== CanA1 (Serine/threonine-protein phosphatase 2B catalytic subunit 1) in Drosophila melanogaster ==

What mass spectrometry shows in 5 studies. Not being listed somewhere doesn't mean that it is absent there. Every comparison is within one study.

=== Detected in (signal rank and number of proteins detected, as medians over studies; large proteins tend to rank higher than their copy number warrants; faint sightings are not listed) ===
  preblastoderm embryo extract | no. 1600 of 2500 (1 study)
  head | no. 2800 of 5800 (2 studies, 2700 to 2900)
  prepupa | no. 3400 of 6900 (1 study)
  larva | no. 3400 of 5100 (2 studies, 3400 to 3500)